Proteins in magnetically isolated lysosomes from human IMR90 lung fibroblasts [1-218 of 1312]

IMR90 human fetal lung fibroblasts carrying a tamoxifen-inducible oncogenic HRas construct were fed iron-dextran overnight. The particles accumulate in lysosomes, which were captured on a magnetic column after brief in-cell crosslinking with DSP. The material pools lysosomes from proliferating cells and from cells pushed into oncogene-induced senescence by switching on the oncogene. Senescent cells build up lysosomes, which is the basis of the classic senescence-associated beta-galactosidase stain.

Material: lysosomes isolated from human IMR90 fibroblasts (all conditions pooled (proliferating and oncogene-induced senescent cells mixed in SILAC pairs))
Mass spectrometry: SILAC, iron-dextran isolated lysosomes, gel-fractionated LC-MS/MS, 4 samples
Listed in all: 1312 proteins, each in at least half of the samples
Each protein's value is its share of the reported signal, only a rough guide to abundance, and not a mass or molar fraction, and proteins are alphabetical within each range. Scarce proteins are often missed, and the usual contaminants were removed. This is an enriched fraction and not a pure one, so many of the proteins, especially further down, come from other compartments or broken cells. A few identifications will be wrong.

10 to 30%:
Gene name	Description	Known location
VIM	Vimentin	cytoplasm and cytoskeleton

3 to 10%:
Symbol	Protein	Known location
COL6A3	Collagen alpha-3(VI) chain	secreted and extracellular space

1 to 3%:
Symbol	Description	Known location
ACTG1/ACTB	Actin, cytoplasmic 2	cytoplasm and cytoskeleton
CTSB	Cathepsin B	lysosome and melanosome
CTSD	Cathepsin D	lysosome and melanosome
EEF1A1/EEF1A1P5	Elongation factor 1-alpha 1	cytoplasm and nucleus
FN1	Fibronectin	secreted and extracellular space
GAPDH	Glyceraldehyde-3-phosphate dehydrogenase	cytoplasm and cytosol
HEXB	Beta-hexosaminidase subunit beta	lysosome and cytoplasmic vesicle
MYH9	Myosin-9	cytoplasm and cytoskeleton
PLD3	5'-3' exonuclease PLD3	endoplasmic reticulum and lysosome
PLEC	Plectin	cytoplasm and cytoskeleton
SCARB2	Lysosome membrane protein 2	lysosome
STOM	Stomatin	cell membrane and cytoplasm

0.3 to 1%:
Gene	Protein	Known location
AHNAK	Neuroblast differentiation-associated protein AHNAK	nucleus
ANXA2/ANXA2P2	Annexin A2	secreted and extracellular space
ATP5F1A	ATP synthase F(1) complex subunit alpha, mitochondrial	mitochondrion and cell membrane
ATP5F1B	ATP synthase F(1) complex subunit beta, mitochondrial	mitochondrion
ATP6V1A	V-type proton ATPase catalytic subunit A	cytoplasm and cytosol
CALR	Calreticulin	endoplasmic reticulum and cytoplasm
CD44	CD44 antigen	cell membrane and cell projection
CD63	CD63 antigen	cell membrane and lysosome
CKAP4	Cytoskeleton-associated protein 4	endoplasmic reticulum and cell membrane
CLTC	Clathrin heavy chain 1	cytoplasmic vesicle membrane and membrane
COL6A1	Collagen alpha-1(VI) chain	secreted and extracellular space
COL6A2	Collagen alpha-2(VI) chain	secreted and extracellular space
CTSA	Lysosomal protective protein	lysosome
CTSC	Dipeptidyl peptidase 1	lysosome
DYNC1H1	Cytoplasmic dynein 1 heavy chain 1	cytoplasm and cytoskeleton
EDIL3	EGF-like repeat and discoidin I-like domain-containing protein 3	secreted
FLNA	Filamin-A	cytoplasm and cell cortex
FLNC	Filamin-C	cytoplasm and membrane
FLOT1	Flotillin-1	cell membrane and endosome
FLOT2	Flotillin-2	cell membrane and membrane
GBA1	Lysosomal acid glucosylceramidase	lysosome
GGH	Gamma-glutamyl hydrolase	secreted and extracellular space
GLB1	Beta-galactosidase	lysosome and cytoplasm
GNS	N-acetylglucosamine-6-sulfatase	lysosome
H4C1	Histone H4	nucleus and chromosome
HEXA	Beta-hexosaminidase subunit alpha	lysosome
HSP90B1	Endoplasmin	endoplasmic reticulum and sarcoplasmic reticulum lumen
HSPA5	Endoplasmic reticulum chaperone BiP	endoplasmic reticulum and melanosome
HSPA8	Heat shock cognate 71 kDa protein	cytoplasm and melanosome
HSPD1	60 kDa heat shock protein, mitochondrial	mitochondrion
ITGA2	Integrin alpha-2	membrane
ITGB1	Integrin beta-1	cell membrane and cell projection
LAMP1	Lysosome-associated membrane glycoprotein 1	lysosome and endosome membrane
LAMP2	Lysosome-associated membrane glycoprotein 2	lysosome and endosome membrane
LMNA	Prelamin-A/C	nucleus and nucleoplasm
MAN2B1	Lysosomal alpha-mannosidase	lysosome
MVP	Major vault protein	cytoplasm and nucleus
MYOF	Myoferlin	cell membrane and nucleus
NT5E	5'-nucleotidase	cell membrane
P4HB	Protein disulfide-isomerase	endoplasmic reticulum and melanosome
PDIA3	Protein disulfide-isomerase A3	endoplasmic reticulum and melanosome
PKM	Pyruvate kinase PKM	cytoplasm and nucleus
RAB7A	Ras-related protein Rab-7a	cytoplasmic vesicle and phagosome membrane
RPS27A/UBA52/UBB/…	Ubiquitin-ribosomal protein eS31 fusion protein	cytoplasm and nucleus
SERPINE1	Plasminogen activator inhibitor 1	secreted
SERPINH1	Serpin H1	endoplasmic reticulum
SGSH	N-sulphoglucosamine sulphohydrolase	lysosome
SPTBN1	Spectrin beta chain, non-erythrocytic 1	cytoplasm and cytoskeleton
TCIRG1	V-type proton ATPase 116 kDa subunit a 3	membrane
TLN1	Talin-1	cell projection and ruffle membrane
TNC	Tenascin	secreted and extracellular space
TPP1	Tripeptidyl-peptidase 1	lysosome and melanosome
VDAC1	Non-selective voltage-gated ion channel VDAC1	mitochondrion and cell membrane
VDAC2	Non-selective voltage-gated ion channel VDAC2	mitochondrion and membrane

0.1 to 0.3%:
Gene	Description	Known location
ACP2	Lysosomal acid phosphatase	lysosome
ACTN1	Alpha-actinin-1	cytoplasm and cytoskeleton
ALDOA	Fructose-bisphosphate aldolase A	cytoplasm and myofibril
ANPEP	Aminopeptidase N	cell membrane
ANXA1	Annexin A1	nucleus and cytoplasm
ANXA5	Annexin A5	
ANXA6	Annexin A6	cytoplasm and melanosome
ASAH1	Acid ceramidase	lysosome and secreted
ATP6V0D1	V-type proton ATPase subunit d 1	membrane and lysosome
ATP6V1B2	V-type proton ATPase subunit B, brain isoform	apical cell membrane and melanosome
CALU	Calumenin	endoplasmic reticulum and Golgi
CANX	Calnexin	endoplasmic reticulum and mitochondrion
CAV1	Caveolin-1	Golgi and cell membrane
CAVIN1	Caveolae-associated protein 1	membrane and caveola
CCT2	T-complex protein 1 subunit beta	cytoplasm
CCT4	T-complex protein 1 subunit delta	cytoplasm and melanosome
CCT6A	T-complex protein 1 subunit zeta	cytoplasm
CCT8	T-complex protein 1 subunit theta	cytoplasm and cytoskeleton
CFL1	Cofilin-1	nucleus and cytoplasm
COL12A1	Collagen alpha-1(XII) chain	secreted and extracellular space
CSE1L	Exportin-2	cytoplasm and nucleus
CTSZ	Cathepsin Z	lysosome
CYB5R3	NADH-cytochrome b5 reductase 3	endoplasmic reticulum and mitochondrion
DDOST	Dolichyl-diphosphooligosaccharide--protein glycosyltransferase 48 kDa subunit	endoplasmic reticulum
DPP4	Dipeptidyl peptidase 4	secreted and cell membrane
EEF1G	Elongation factor 1-gamma	
EEF2	Elongation factor 2	cytoplasm and nucleus
ENO1	Alpha-enolase	cytoplasm and cell membrane
FTL	Ferritin light chain	cytoplasmic vesicle and autophagosome
GAA	Lysosomal alpha-glucosidase	lysosome
GALNS	N-acetylgalactosamine-6-sulfatase	lysosome
GANAB	Neutral alpha-glucosidase AB	endoplasmic reticulum and Golgi
HNRNPA1/HNRNPA1L2	Heterogeneous nuclear ribonucleoprotein A1	nucleus and cytoplasm
HNRNPA2B1	Heterogeneous nuclear ribonucleoproteins A2/B1	nucleus and nucleoplasm
HNRNPK	Heterogeneous nuclear ribonucleoprotein K	cytoplasm and nucleus
HSP90AA1	Heat shock protein HSP 90-alpha	nucleus and cytoplasm
HSP90AB1	Heat shock protein HSP 90-beta	cytoplasm and melanosome
HSPA9	Stress-70 protein, mitochondrial	mitochondrion and nucleus
IQGAP1	Ras GTPase-activating-like protein IQGAP1	cell membrane and nucleus
LGALS1	Galectin-1	secreted and extracellular space
LRP1	Prolow-density lipoprotein receptor-related protein 1	cell membrane and membrane
LRRC59	Leucine-rich repeat-containing protein 59	microsome membrane and endoplasmic reticulum
MANBA	Beta-mannosidase	lysosome
MDH2	Malate dehydrogenase, mitochondrial	mitochondrion
MFGE8	Lactadherin	membrane and secreted
MSN	Moesin	cell membrane and cytoplasm
MYL6	Myosin light polypeptide 6	
NAGLU	Alpha-N-acetylglucosaminidase	lysosome
NCSTN	Nicastrin	membrane and cytoplasmic vesicle membrane
NES	Nestin	
NEU1	Sialidase-1	lysosome and cell membrane
NPC1	NPC intracellular cholesterol transporter 1	late endosome membrane and lysosome
NPM1	Nucleophosmin	nucleus and nucleolus
PCYOX1	Prenylcysteine oxidase 1	lysosome
PDIA4	Protein disulfide-isomerase A4	endoplasmic reticulum and melanosome
PDIA6	Protein disulfide-isomerase A6	endoplasmic reticulum and cell membrane
PHB2	Prohibitin-2	mitochondrion and cytoplasm
PLBD2	Putative phospholipase B-like 2	lysosome
PPIB	Peptidyl-prolyl cis-trans isomerase B	virion and endoplasmic reticulum
PPT1	Palmitoyl-protein thioesterase 1	lysosome and secreted
PRCP	Lysosomal Pro-X carboxypeptidase	lysosome
RPL4	Large ribosomal subunit protein uL4	cytoplasm
RPLP0/RPLP0P6	Large ribosomal subunit protein uL10	nucleus and cytoplasm
RPN1	Dolichyl-diphosphooligosaccharide--protein glycosyltransferase subunit 1	endoplasmic reticulum and melanosome
RPN2	Dolichyl-diphosphooligosaccharide--protein glycosyltransferase subunit 2	endoplasmic reticulum
RRBP1	Ribosome-binding protein 1	endoplasmic reticulum
RTN4	Reticulon-4	endoplasmic reticulum and cell membrane
SDCBP	Syntenin-1	cell junction and focal adhesion
SEPTIN7	Septin-7	cytoplasm and chromosome
SLC38A2	Sodium-coupled neutral amino acid symporter 2	cell membrane
SND1	Staphylococcal nuclease domain-containing protein 1	cytoplasm and nucleus
SOD2	Superoxide dismutase [Mn], mitochondrial	mitochondrion
TCP1	T-complex protein 1 subunit alpha	cytoplasm and cytosol
TFRC	Transferrin receptor protein 1	cell membrane and melanosome
TGFBI	Transforming growth factor-beta-induced protein ig-h3	secreted and extracellular space
TGM2	Protein-glutamine gamma-glutamyltransferase 2	cytoplasm and cytosol
TUBB	Tubulin beta chain	cytoplasm and cytoskeleton
VCL	Vinculin	cell membrane and cell junction
VCP	Transitional endoplasmic reticulum ATPase	cytoplasm and cytosol

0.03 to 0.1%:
Gene	Description	Known location
ACTN4	Alpha-actinin-4	nucleus and cytoplasm
ARF4	ADP-ribosylation factor 4	Golgi and membrane
ARSA	Arylsulfatase A	endoplasmic reticulum and lysosome
ASPH	Aspartyl/asparaginyl beta-hydroxylase	endoplasmic reticulum and sarcoplasmic reticulum membrane
ATP1A1	Sodium/potassium-transporting ATPase subunit alpha-1	cell membrane and basolateral cell membrane
ATP6V0A1	V-type proton ATPase 116 kDa subunit a 1	cytoplasmic vesicle and clathrin-coated vesicle membrane
ATP6V1E1	V-type proton ATPase subunit E 1	apical cell membrane and cytoplasmic vesicle
BSG	Basigin	melanosome and cell membrane
CAP1	Adenylyl cyclase-associated protein 1	cell membrane
CCT3	T-complex protein 1 subunit gamma	cytoplasm
CCT5	T-complex protein 1 subunit epsilon	cytoplasm and cytoskeleton
CD47	Leukocyte surface antigen CD47	cell membrane
CD82	CD82 antigen	cell membrane and cytoplasmic vesicle
CLIC1	Chloride intracellular channel protein 1	nucleus and cytoplasm
CORO1C	Coronin-1C	cell membrane and cell projection
CTSL	Procathepsin L	lysosome and apical cell membrane
DPP7	Dipeptidyl peptidase 2	lysosome and cytoplasmic vesicle
ECE1	Endothelin-converting enzyme 1	cell membrane
EHD2	EH domain-containing protein 2	cell membrane and membrane
EMILIN1	EMILIN-1	secreted and extracellular space
ESYT1	Extended synaptotagmin-1	endoplasmic reticulum and cell membrane
F3	Tissue factor	membrane and secreted
GLA	Alpha-galactosidase A	lysosome
GNAI2	Guanine nucleotide-binding protein G(i) subunit alpha-2	cytoplasm and cytoskeleton
HADHA	Trifunctional enzyme subunit alpha, mitochondrial	mitochondrion
HNRNPC	Heterogeneous nuclear ribonucleoproteins C1/C2	nucleus
HNRNPU	Heterogeneous nuclear ribonucleoprotein U	nucleus and chromosome
HSPA6	Heat shock 70 kDa protein 6	
IKBIP	Inhibitor of nuclear factor kappa-B kinase-interacting protein	endoplasmic reticulum
LAMTOR1	Ragulator complex protein LAMTOR1	lysosome and late endosome membrane
LDHA	L-lactate dehydrogenase A chain	cytoplasm
MME	Neprilysin	cell membrane
MMP14	Matrix metalloproteinase-14	cell membrane and melanosome
MYADM	Myeloid-associated differentiation marker	membrane
MYO1C	Unconventional myosin-Ic	cytoplasm and nucleus
PDCD6IP	Programmed cell death 6-interacting protein	cytoplasm and cytosol
PFN1	Profilin-1	cytoplasm and cytoskeleton
PHB1	Prohibitin 1	mitochondrion and nucleus
PLIN3	Perilipin-3	lipid droplet and endosome membrane
PRDX3	Thioredoxin-dependent peroxide reductase, mitochondrial	mitochondrion and cytoplasm
PTBP1	Polypyrimidine tract-binding protein 1	nucleus
RAB11B/RAB11A	Ras-related protein Rab-11B	recycling endosome membrane and cytoplasmic vesicle
RAB14	Ras-related protein Rab-14	recycling endosome and early endosome membrane
RAB6A/RAB6B	Ras-related protein Rab-6A	Golgi and cytoplasmic vesicle
RAP1B/RAP1A/RAP1BL	Ras-related protein Rap-1b	cell membrane and cytoplasm
RPL10A	Large ribosomal subunit protein uL1	cytoplasm
RPL12	Large ribosomal subunit protein uL11	cytoplasm
RPL6	Large ribosomal subunit protein eL6	cytoplasm and cytosol
RPL7	Large ribosomal subunit protein uL30	cytoplasm
RPS3	Small ribosomal subunit protein uS3	cytoplasm and nucleus
RPSA	Small ribosomal subunit protein uS2	cell membrane and cytoplasm
SCPEP1	Retinoid-inducible serine carboxypeptidase	secreted
SEPTIN2	Septin-2	cytoplasm and cytoskeleton
SEPTIN9	Septin-9	cytoplasm and cytoskeleton
SERPINB2	Plasminogen activator inhibitor 2	cytoplasm and secreted
SERPINB6	Serpin B6	cytoplasm
SLC16A3	Monocarboxylate transporter 4	cell membrane and basolateral cell membrane
SLC1A5	Neutral amino acid transporter B(0)	cell membrane and melanosome
SLC25A3	Solute carrier family 25 member 3	mitochondrion
SLC25A6/SLC25A4	ADP/ATP translocase 3	mitochondrion and membrane
SLC3A2	Amino acid transporter heavy chain SLC3A2	apical cell membrane and cell membrane
SMPD1	Sphingomyelin phosphodiesterase	lysosome and lipid droplet
STX8	Syntaxin-8	membrane
SYPL1	Synaptophysin-like protein 1	cytoplasmic vesicle membrane and melanosome
THBS1	Thrombospondin-1	secreted and cell surface
TPBG	Trophoblast glycoprotein	cell membrane
TUBA1C	Tubulin alpha-1C chain	cytoplasm and cytoskeleton
TUFM	Elongation factor Tu, mitochondrial	mitochondrion
VAT1	Synaptic vesicle membrane protein VAT-1 homolog	cytoplasm and mitochondrion
VDAC3	Non-selective voltage-gated ion channel VDAC3	mitochondrion and membrane
YWHAZ	14-3-3 protein zeta/delta	cytoplasm and melanosome

Lysosomal hydrolases and membrane proteins rank high, including cathepsins B and D, beta-hexosaminidase B, LIMP-2 (SCARB2), PLD3, LAMP1, LAMP2, glucocerebrosidase and beta-galactosidase. The preparation is not pure. Vimentin, collagen VI, fibronectin, ER chaperones such as BiP and endoplasmin, and mitochondrial ATP synthase subunits are also abundant, and the crosslinking step may have helped retain attached cytoskeletal and membrane material. Values are each protein's share of total intensity in the sample, not absolute amounts, and the four replicates are repeat cultures of a single fibroblast line from one donor.